Title: Proteome of Maribacter dokdonensis MAR_2009_71 cells grown on casamino acids without added sugar

Maribacter dokdonensis MAR_2009_71 is a marine flavobacterium isolated from phytoplankton catches in the Wadden Sea, part of a genus found mainly attached to particles and algae. Here the cells were grown in a defined seawater medium with a small amount of casamino acids as the only carbon source, which limits growth. These cultures served as the sugar-free control in a study of how Maribacter strains use laminarin, an algal beta-1,3-glucan. Unlike its relatives, this strain lacks the large GH16_3 endo-laminarinase gene.

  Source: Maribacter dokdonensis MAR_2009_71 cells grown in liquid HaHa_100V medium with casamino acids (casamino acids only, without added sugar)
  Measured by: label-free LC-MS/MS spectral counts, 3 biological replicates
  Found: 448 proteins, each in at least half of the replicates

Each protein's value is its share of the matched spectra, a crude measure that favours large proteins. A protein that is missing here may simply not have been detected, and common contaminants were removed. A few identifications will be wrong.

Gene or accession	Description	Share (%)
WP_232231285.1		1.7
WP_058105999.1		1.7
WP_074672190.1	SusC/RagA family TonB-linked outer membrane protein CDS	1.7
WP_074669972.1		1.6
WP_071341794.1	RagB/SusD family nutrient uptake outer membrane protein CDS	1.4
WP_074670032.1		1.4
WP_074669921.1	SusC/RagA family TonB-linked outer membrane protein CDS	1.3
WP_074670579.1	OmpA family protein CDS	1.3
WP_058104223.1	TonB-dependent receptor CDS	1.2
WP_058106007.1		1.2
WP_058103831.1		1.2
WP_074669920.1	RagB/SusD family nutrient uptake outer membrane protein CDS	1.1
WP_058104851.1		1.1
WP_074670462.1		1.1
WP_058103813.1	DNA-directed RNA polymerase subunit alpha CDS	0.98
WP_058105878.1	OmpA family protein CDS	0.96
WP_074669754.1		0.91
WP_074670387.1	TonB-dependent receptor CDS	0.91
WP_058102542.1	HU family DNA-binding protein CDS	0.87
WP_074670922.1		0.82
WP_058103967.1		0.82
WP_071341591.1		0.8
WP_074672520.1		0.79
WP_074672858.1	aconitate hydratase CDS	0.75
WP_074670505.1	aldehyde dehydrogenase family protein CDS	0.74
WP_074671960.1	TAT-variant-translocated molybdopterin oxidoreductase CDS	0.72
WP_058105762.1		0.68
WP_074670823.1		0.68
WP_074670066.1	hypothetical protein CDS	0.67
WP_074674184.1	NADP-dependent isocitrate dehydrogenase CDS	0.66
WP_074672516.1	malate dehydrogenase CDS	0.65
WP_254780384.1	TonB-dependent receptor CDS	0.65
WP_071341359.1	SusD/RagB family nutrient-binding outer membranelipoprotein CDS	0.64
WP_058104743.1		0.64
WP_058104491.1	fumarate reductase/succinate dehydrogenase flavoprotein subunit CDS	0.61
WP_074674236.1	3-hydroxyacyl-CoA dehydrogenase/enoyl-CoA hydratase family protein CDS	0.6
WP_074673508.1		0.58
WP_058106042.1	polyribonucleotide nucleotidyltransferase CDS	0.58
WP_074673236.1	tyrosine-protein kinase family protein CDS	0.58
WP_058103968.1		0.52
WP_074673219.1	nucleotide sugar dehydrogenase CDS	0.52
WP_058103826.1		0.52
WP_074674334.1	transketolase CDS	0.51
WP_071339632.1	acyl-CoA dehydrogenase family protein CDS	0.51
WP_058103980.1	MotA/TolQ/ExbB proton channel family protein CDS	0.5
WP_058103953.1		0.5
WP_058105582.1		0.5
WP_074673228.1	nucleotide sugar dehydrogenase CDS	0.49
WP_058102989.1	glyceraldehyde-3-phosphate dehydrogenase CDS	0.49
WP_074672198.1		0.48
WP_058103234.1		0.48
WP_074671152.1	GMC family oxidoreductase CDS	0.48
WP_074673847.1	SPFH domain-containing protein CDS	0.47
WP_074674189.1	TonB-dependent receptor CDS	0.47
WP_058106044.1		0.46
WP_058102623.1		0.46
WP_071340176.1	bifunctional 3-deoxy-7-phosphoheptulonate synthase/chorismate mutase type II CDS	0.44
WP_058103542.1		0.42
WP_074669690.1		0.42
WP_074669906.1	pyruvate dehydrogenase complex dihydrolipoamide acetyltransferase CDS	0.42
WP_071340965.1	gluconate 2-dehydrogenase subunit 3 family protein CDS	0.41
WP_058104668.1		0.41
WP_074671891.1		0.4
WP_058105962.1		0.39
WP_058103822.1		0.39
WP_074670258.1	saccharopine dehydrogenase NADP-binding domain-containing protein CDS	0.39
WP_058103817.1		0.38
WP_074673144.1		0.38
WP_074674225.1	phospho-sugar mutase CDS	0.36
WP_058102993.1		0.36
WP_058103820.1		0.36
WP_058103074.1	acetyl-CoA C-acyltransferase CDS	0.36
WP_074670997.1	Gfo/Idh/MocA family oxidoreductase CDS	0.35
WP_058105076.1		0.35
WP_074669821.1	Na(+)-translocating NADH-quinone reductase subunit A CDS	0.34
WP_058104107.1	50S ribosomal protein L25/general stress proteinCtc CDS	0.34
WP_074669902.1	mannose-1-phosphate guanylyltransferase CDS	0.34
WP_058104740.1		0.34
WP_074669824.1		0.33
WP_074670062.1	SurA N-terminal domain-containing protein CDS	0.33
WP_074670837.1	phosphoglycerate kinase CDS	0.33
WP_074673483.1		0.33
WP_074673233.1	polysaccharide biosynthesis/export family protein CDS	0.33
WP_074673263.1		0.32
WP_058104799.1	cytochrome c CDS	0.31
WP_074672981.1		0.31
WP_074670151.1	RagB/SusD family nutrient uptake outer membrane protein CDS	0.31
WP_058103593.1	DUF4197 domain-containing protein CDS	0.31
WP_058106003.1		0.3
WP_074669893.1	electron transfer flavoprotein subunit alpha/FixB family protein CDS	0.3
WP_074671963.1		0.3
WP_071341984.1		0.3
WP_071339629.1	AMP-dependent synthetase/ligase CDS	0.3
WP_074672528.1	aldehyde dehydrogenase CDS	0.3
WP_074669736.1		0.3
WP_058105379.1	tetratricopeptide repeat protein CDS	0.3
WP_058103814.1		0.29
WP_058105341.1		0.29
WP_074671165.1	sugar phosphate isomerase/epimerase CDS	0.29
WP_074669662.1	hypothetical protein CDS	0.29
WP_074670900.1	SusC/RagA family TonB-linked outer membrane protein CDS	0.29
WP_027066901.1	winged helix-turn-helix transcriptional regulator CDS	0.28
WP_058103356.1	adenylosuccinate synthase CDS	0.28
WP_074669818.1		0.28
WP_058103380.1		0.28
WP_058103819.1		0.27
WP_074674144.1	serine hydroxymethyltransferase CDS	0.27
WP_058102959.1	SDR family oxidoreductase CDS	0.27
WP_074670035.1		0.27
WP_074670325.1		0.26
WP_058103210.1	hypothetical protein CDS	0.26
WP_074670920.1	F0F1 ATP synthase subunit B CDS	0.25
WP_058103556.1	DUF1573 domain-containing protein CDS	0.25
WP_074670756.1	hypothetical protein CDS	0.25
WP_058105270.1		0.25
WP_074672129.1	M13 family metallopeptidase CDS	0.25
WP_074669827.1	pyridoxal phosphate-dependent aminotransferase CDS	0.24
WP_074669917.1	acyl-CoA dehydrogenase CDS	0.24
WP_058104398.1	Gfo/Idh/MocA family oxidoreductase CDS	0.24
WP_074669804.1	M1 family metallopeptidase CDS	0.24
WP_027067244.1	response regulator transcription factor CDS	0.24
WP_058105294.1	pyruvate dehydrogenase complex E1 component subunit beta CDS	0.23
WP_071341506.1		0.23
WP_058103932.1	cytochrome c oxidase subunit 3 CDS	0.23
WP_058103829.1		0.23
WP_074673077.1	nucleoside-diphosphate kinase CDS	0.23
WP_074672202.1	citrate synthase CDS	0.23
WP_058103977.1	biopolymer transporter ExbD CDS	0.23
WP_074671889.1	2-oxoglutarate dehydrogenase E1 component CDS	0.22
WP_074669730.1	2-oxo acid dehydrogenase subunit E2 CDS	0.22
WP_007094989.1		0.22
WP_074674132.1		0.21
WP_074674215.1		0.21
WP_074674518.1	gliding motility-associated C-terminal domain-containing protein CDS	0.21
WP_074670921.1	hypothetical protein CDS	0.21
WP_036151839.1		0.21
WP_074674110.1		0.21
WP_027067300.1		0.21
WP_074670574.1	amidophosphoribosyltransferase CDS	0.21
WP_074671798.1		0.2
WP_074670438.1		0.2
WP_071341974.1		0.2
WP_027064831.1		0.2
WP_027064819.1		0.2
WP_058105075.1		0.2
WP_027065436.1		0.2
WP_058105109.1		0.2
WP_058106002.1		0.2
WP_058104095.1		0.19
WP_074673222.1	SDR family oxidoreductase CDS	0.19
WP_058105293.1	electron transfer flavoprotein subunit beta/FixAfamily protein CDS	0.19
WP_074670389.1		0.19
WP_058106004.1		0.19
WP_074672101.1	OmpH family outer membrane protein CDS	0.19
WP_058104703.1	universal stress protein CDS	0.19
WP_074673687.1		0.19
WP_071340502.1		0.19
WP_074669907.1		0.19
WP_074671957.1	cytochrome c3 family protein CDS	0.19
WP_074674651.1	class I mannose-6-phosphate isomerase CDS	0.18
WP_074670407.1	glycine--tRNA ligase CDS	0.18
WP_058105189.1	SDR family NAD(P)-dependent oxidoreductase CDS	0.18
WP_058103442.1	response regulator CDS	0.18
WP_074672497.1	tetratricopeptide repeat protein CDS	0.18
WP_058103816.1		0.18
WP_058103634.1		0.18
WP_058103935.1	energy transducer TonB CDS	0.18
WP_215997357.1		0.18
WP_074673512.1	NADP-dependent glyceraldehyde-3-phosphate dehydrogenase CDS	0.17
WP_058103970.1		0.17
WP_058103830.1		0.17
WP_074670923.1		0.16
WP_074674092.1	2-oxoglutarate and iron-dependent oxygenase domain-containing protein CDS	0.16
WP_074671155.1	sugar phosphate isomerase/epimerase CDS	0.16
WP_058103050.1		0.16
WP_027065108.1		0.16
WP_074673627.1		0.16
WP_074673194.1	hypothetical protein CDS	0.16
WP_074673614.1	hypothetical protein CDS	0.16
WP_058104281.1		0.16
WP_074670576.1	superoxide dismutase CDS	0.16
WP_074672884.1	heme NO-binding domain-containing protein CDS	0.15
WP_074669797.1	ATP-dependent Clp protease proteolytic subunit CDS	0.15
WP_058103005.1		0.15
WP_074669865.1	DUF5723 family protein CDS	0.15
WP_074674107.1	TlpA disulfide reductase family protein CDS	0.15
WP_058105852.1		0.15
WP_074672387.1	N-6 DNA methylase CDS	0.15
WP_074670657.1		0.14
WP_071340629.1	hypothetical protein CDS	0.14
WP_058103818.1		0.14
WP_058105943.1	hypothetical protein CDS	0.14
WP_074673315.1		0.14
WP_074673464.1	outer membrane lipoprotein carrier protein LolA CDS	0.14
WP_074669717.1		0.14
WP_058104316.1		0.14
WP_074670056.1	S9 family peptidase CDS	0.14
WP_058103954.1		0.14
WP_074671907.1		0.14
WP_058103978.1	biopolymer transporter ExbD CDS	0.14
WP_058104468.1	DUF3078 domain-containing protein CDS	0.14
WP_074672252.1	DUF853 family protein CDS	0.14
WP_058104770.1	MoxR family ATPase CDS	0.14
WP_074669932.1		0.14
WP_074672887.1	PAS domain-containing sensor histidine kinase CDS	0.14
WP_058102621.1		0.13
WP_074672808.1		0.13
WP_074673532.1	amidohydrolase CDS	0.13
WP_074674740.1	glutamine synthetase III CDS	0.13
WP_058104760.1	carbonic anhydrase family protein CDS	0.13
WP_071339939.1	ATP-dependent Clp protease ATP-binding subunit CDS	0.13
WP_071340663.1		0.13
WP_074670025.1		0.13
WP_058106005.1		0.13
WP_074672081.1		0.13
WP_074671229.1	TonB-dependent receptor CDS	0.13
WP_074670879.1		0.13
WP_058102619.1	bifunctional UDP-3-O-[3-hydroxymyristoyl] N-acetylglucosamine deacetylase/3-hydroxyacyl-ACP dehydratase CDS	0.13
WP_074674755.1	peptidylprolyl isomerase CDS	0.13
WP_074669891.1	sodium-translocating pyrophosphatase CDS	0.12
WP_074669848.1	ATP-binding protein CDS	0.12
WP_074672901.1	tetratricopeptide repeat protein CDS	0.12
WP_074669733.1	ketoacyl-ACP synthase III CDS	0.12
WP_074674519.1	type IX secretion system membrane protein PorP/SprF CDS	0.12
WP_058102990.1	hypothetical protein CDS	0.12
WP_074671929.1		0.12
WP_074674676.1	glycoside hydrolase family 32 protein CDS	0.12
WP_074669715.1	CTP synthase CDS	0.12
WP_058103948.1	cytochrome c CDS	0.12
WP_058105074.1		0.12
WP_071340220.1		0.11
WP_058104492.1	succinate dehydrogenase/fumarate reductase iron-sulfur subunit CDS	0.11
WP_058103823.1		0.11
WP_036156781.1	co-chaperone GroES CDS	0.11
WP_074669696.1	amidohydrolase CDS	0.11
WP_074673476.1	aminotransferase class I/II-fold pyridoxal phosphate-dependent enzyme CDS	0.11
WP_036152127.1		0.11
WP_074673200.1	CapA family protein CDS	0.11
WP_074673635.1	DUF2911 domain-containing protein CDS	0.11
WP_058104047.1	acyl-CoA dehydrogenase family protein CDS	0.11
WP_058102580.1		0.11
WP_139254399.1	hypothetical protein CDS	0.11
WP_074672626.1	branched-chain amino acid aminotransferase CDS	0.11
WP_058103827.1		0.1
WP_074671969.1	cytochrome c oxidase subunit II CDS	0.1
WP_074669768.1	phosphoenolpyruvate carboxylase CDS	0.1
WP_058105597.1		0.1
WP_058105800.1	LysM peptidoglycan-binding domain-containing protein CDS	0.1
WP_058106043.1		0.1
WP_074671730.1	hypothetical protein CDS	0.099
WP_058103871.1	DUF4136 domain-containing protein CDS	0.098
WP_074672711.1	gliding motility-associated C-terminal domain-containing protein CDS	0.098
WP_071341358.1	hypothetical protein CDS	0.098
WP_027064529.1		0.098
WP_074669647.1		0.097
WP_058104846.1	glycogen/starch synthase CDS	0.097
WP_074671079.1		0.097
WP_074671778.1	sugar phosphate nucleotidyltransferase CDS	0.097
WP_058104930.1	uroporphyrinogen-III synthase CDS	0.097
WP_036152561.1		0.097
WP_074669756.1	acyl-CoA dehydrogenase family protein CDS	0.097
WP_074674112.1		0.096
WP_074669945.1		0.096
WP_027068115.1	biopolymer transporter ExbD CDS	0.096
WP_058102998.1	M42 family metallopeptidase CDS	0.096
WP_074670785.1	S8 family peptidase CDS	0.095
WP_058103812.1		0.094
WP_071341864.1	DUF2853 family protein CDS	0.093
WP_036152136.1		0.091
WP_074673309.1		0.088
WP_058102626.1	prohibitin family protein CDS	0.088
WP_074669938.1		0.088
WP_058104579.1	SPFH domain-containing protein CDS	0.087
WP_074669716.1	LysM peptidoglycan-binding domain-containing protein CDS	0.087
WP_083365588.1	gliding motility-associated C-terminal domain-containing protein CDS	0.087
WP_071342106.1		0.087
WP_172822514.1	YceI family protein CDS	0.086
WP_058104667.1		0.086
WP_074671514.1		0.086
WP_058104186.1		0.086
WP_074673186.1	glycosyltransferase family 4 protein CDS	0.086
WP_074671877.1	DegT/DnrJ/EryC1/StrS family aminotransferase CDS	0.086
WP_074673504.1		0.086
WP_074671522.1	ribose-phosphate pyrophosphokinase CDS	0.085
WP_058103331.1	tetratricopeptide repeat protein CDS	0.085
WP_058103966.1		0.085
WP_074674266.1	YceI family protein CDS	0.085
WP_058103828.1		0.084
WP_074672076.1	AsmA-like C-terminal region-containing protein CDS	0.084
WP_058104501.1	transglycosylase domain-containing protein CDS	0.078
WP_074669781.1	valine--tRNA ligase CDS	0.078
WP_071342557.1	deoxyhypusine synthase family protein CDS	0.078
WP_058104589.1	OmpH family outer membrane protein CDS	0.078
WP_082643031.1	DUF1573 domain-containing protein CDS	0.078
WP_074669645.1	acetyl-CoA C-acyltransferase CDS	0.077
WP_074673270.1	phosphoribosylaminoimidazolesuccinocarboxamide synthase CDS	0.076
WP_074674234.1		0.076
WP_058103318.1	AAA family ATPase CDS	0.076
WP_058104446.1	hemolysin family protein CDS	0.075
WP_074672543.1		0.075
WP_074673268.1	PhoH family protein CDS	0.075
WP_074672873.1	dihydrodipicolinate synthase family protein CDS	0.075
WP_058106001.1		0.075
WP_074669783.1	pyridoxal phosphate-dependent aminotransferase CDS	0.075
WP_074670787.1	M1 family metallopeptidase CDS	0.074
WP_236973291.1		0.074
WP_074670332.1	pitrilysin family protein CDS	0.074
WP_074669978.1	hypothetical protein CDS	0.074
WP_058102877.1	OmpA family protein CDS	0.074
WP_074672760.1	DUF5606 domain-containing protein CDS	0.074
WP_058105187.1	sugar kinase CDS	0.074
WP_071341303.1	POTRA domain-containing protein CDS	0.074
WP_074670108.1	argininosuccinate synthase CDS	0.073
WP_074673665.1		0.072
WP_074673616.1	hypothetical protein CDS	0.072
WP_074670825.1	glutamine--tRNA ligase/YqeY domain fusion protein CDS	0.072
WP_074670583.1	SDR family oxidoreductase CDS	0.071
WP_074669814.1		0.071
WP_058104988.1	vanadium-dependent haloperoxidase CDS	0.066
WP_074669857.1		0.066
WP_074672890.1	FIST C-terminal domain-containing protein CDS	0.066
WP_074673132.1	VCBS repeat-containing protein CDS	0.066
WP_074672666.1		0.066
WP_074671790.1		0.066
WP_074673474.1		0.066
WP_058105278.1	DUF389 domain-containing protein CDS	0.066
WP_074674191.1		0.066
WP_071340976.1		0.066
WP_058103821.1		0.065
WP_074674150.1	3-hydroxybutyryl-CoA dehydrogenase CDS	0.065
WP_074672192.1		0.063
WP_074674129.1	2-isopropylmalate synthase CDS	0.063
WP_058104183.1		0.063
WP_074672725.1	Hsp20/alpha crystallin family protein CDS	0.062
WP_074673709.1	DUF262 domain-containing protein CDS	0.062
WP_232231245.1		0.061
WP_074674065.1	DUF3347 domain-containing protein CDS	0.058
WP_074673181.1	glycosyltransferase family 4 protein CDS	0.057
WP_058103668.1		0.056
WP_074671792.1	urocanate hydratase CDS	0.056
WP_058105862.1		0.056
WP_074674697.1		0.055
WP_058104666.1	ketoacyl-ACP synthase III CDS	0.055
WP_074674717.1	Dabb family protein CDS	0.055
WP_058103636.1	DUF1599 domain-containing protein CDS	0.055
WP_074673685.1		0.055
WP_036152139.1		0.054
WP_074674052.1	DUF1338 domain-containing protein CDS	0.053
WP_058105334.1	hypothetical protein CDS	0.053
WP_074673151.1	MlaD family protein CDS	0.053
WP_074673333.1	transporter CDS	0.053
WP_058103045.1		0.053
WP_083365712.1	alkaline phosphatase family protein CDS	0.053
WP_074674214.1		0.053
WP_074674148.1	phosphoglycerate mutase family protein CDS	0.053
WP_074671175.1	YicC family protein CDS	0.053
WP_058103600.1	glutamine synthetase beta-grasp domain-containing protein CDS	0.053
WP_074669760.1	anthranilate synthase component I family protein CDS	0.053
WP_074670395.1	alpha/beta hydrolase-fold protein CDS	0.053
WP_071341920.1	hypothetical protein CDS	0.053
WP_074670914.1	ABC transporter ATP-binding protein CDS	0.053
WP_074672714.1	type IX secretion system membrane protein PorP/SprF CDS	0.051
WP_058106060.1	Na(+)-translocating NADH-quinone reductase subunit C CDS	0.051
WP_074672453.1	DUF6503 family protein CDS	0.051
WP_071341941.1		0.051
WP_027066022.1	rod shape-determining protein CDS	0.048
WP_074673487.1	NAD(P)H-dependent oxidoreductase CDS	0.046
WP_058104887.1		0.045
WP_074673611.1	DUF262 domain-containing protein CDS	0.045
WP_071341490.1		0.045
WP_074672200.1	glycogen/starch synthase CDS	0.044
WP_074669861.1		0.044
WP_036155860.1		0.044
WP_074669977.1	response regulator CDS	0.044
WP_074671993.1	NADP-dependent malic enzyme CDS	0.043
WP_058103555.1		0.043
WP_058106041.1	sigma-70 family RNA polymerase sigma factor CDS	0.043
WP_058104221.1	START-like domain-containing protein CDS	0.043
WP_074674204.1		0.043
WP_074672443.1		0.043
WP_058104367.1	RagB/SusD family nutrient uptake outer membrane protein CDS	0.043
WP_074670585.1	sugar porter family MFS transporter CDS	0.043
WP_074673646.1		0.043
WP_074674399.1	molybdopterin-dependent oxidoreductase CDS	0.043
WP_058103949.1	DUF3341 domain-containing protein CDS	0.043
WP_244745250.1	TonB-dependent receptor CDS	0.043
WP_071339996.1	MoxR family ATPase CDS	0.043
WP_074670919.1		0.043
WP_074673010.1	cysteine desulfurase family protein CDS	0.043
WP_074672896.1	LytTR family DNA-binding domain-containing protein CDS	0.043
WP_071340584.1	ankyrin repeat domain-containing protein CDS	0.043
WP_074674589.1	response regulator CDS	0.043
WP_139254418.1		0.043
WP_074672194.1		0.043
WP_071341278.1	efflux RND transporter periplasmic adaptor subunit CDS	0.043
WP_058106076.1		0.043
WP_074673329.1	aminotransferase class I/II-fold pyridoxal phosphate-dependent enzyme CDS	0.043
WP_074670509.1	OmpA family protein CDS	0.043
WP_058103224.1	response regulator CDS	0.043
WP_074670246.1		0.042
WP_058103077.1	glycoside hydrolase family 15 protein CDS	0.042
WP_074673178.1	sugar transferase CDS	0.041
WP_074671852.1	dipeptidase CDS	0.041
WP_074670385.1	G-D-S-L family lipolytic protein CDS	0.041
WP_074669708.1	DUF1080 domain-containing protein CDS	0.041
WP_074674391.1		0.041
WP_074673171.1	hypothetical protein CDS	0.041
WP_074670541.1		0.04
WP_058105872.1	hypothetical protein CDS	0.04
WP_058103515.1		0.04
WP_074669948.1	LemA family protein CDS	0.035
WP_027065813.1	HU family DNA-binding protein CDS	0.035
WP_058102930.1	ABC-F family ATP-binding cassette domain-containing protein CDS	0.035
WP_074669758.1	alanine/glycine:cation symporter family protein CDS	0.035
WP_074673358.1	nicotinate-nucleotide adenylyltransferase CDS	0.035
WP_083365629.1	TonB-dependent receptor CDS	0.035
WP_058103517.1	2,3,4,5-tetrahydropyridine-2,6-dicarboxylate N-succinyltransferase CDS	0.033
WP_074674023.1	nicotinate phosphoribosyltransferase CDS	0.033
WP_058106059.1	NADH:ubiquinone reductase (Na(+)-transporting) subunit B CDS	0.033
WP_074671172.1	DUF1080 domain-containing protein CDS	0.033
WP_074672119.1	adenylate kinase CDS	0.033
WP_074674588.1	GAF domain-containing protein CDS	0.033
WP_074673423.1	hypothetical protein CDS	0.033
WP_058104205.1	MFS transporter CDS	0.033
WP_071341566.1	peroxiredoxin CDS	0.033
WP_074672196.1		0.033
WP_074670852.1	hypothetical protein CDS	0.033
WP_058102620.1		0.033
WP_074671880.1		0.033
WP_074672182.1	hypothetical protein CDS	0.033
WP_074674091.1	alpha-ketoacid dehydrogenase subunit alpha/beta CDS	0.033
WP_058104175.1	CBS domain-containing protein CDS	0.033
WP_058104476.1		0.033
WP_058104814.1	TraR/DksA C4-type zinc finger protein CDS	0.033
WP_058103945.1	cbb3-type cytochrome c oxidase subunit I CDS	0.032
WP_074669905.1	M20/M25/M40 family metallo-hydrolase CDS	0.032
WP_074674231.1	methyltransferase domain-containing protein CDS	0.032
WP_071340436.1	S4 domain-containing protein CDS	0.031
WP_074674208.1	S41 family peptidase CDS	0.031
WP_058103007.1	LytTR family DNA-binding domain-containing protein CDS	0.031
WP_074672739.1		0.031
WP_074673664.1	D-2-hydroxyacid dehydrogenase CDS	0.031
WP_074674057.1	efflux RND transporter periplasmic adaptor subunit CDS	0.031
WP_074669724.1	nitroreductase family protein CDS	0.03
WP_058104530.1	polymer-forming cytoskeletal protein CDS	0.03
WP_058105770.1	aspartate carbamoyltransferase catalytic subunit CDS	0.03
WP_074671211.1	efflux RND transporter periplasmic adaptor subunit CDS	0.03
WP_074673106.1		0.03

Outer membrane transport proteins stand out near the top: two SusC/RagA TonB-linked outer membrane proteins and their SusD/RagB lipoprotein partners, other TonB-dependent receptors and OmpA family proteins. Such SusC/SusD systems take up oligosaccharides and other nutrients in Bacteroidetes. Citric acid cycle enzymes (aconitate hydratase, NADP-dependent isocitrate dehydrogenase, malate dehydrogenase) and the nucleoid protein HU are also prominent, while many abundant entries carry no functional annotation.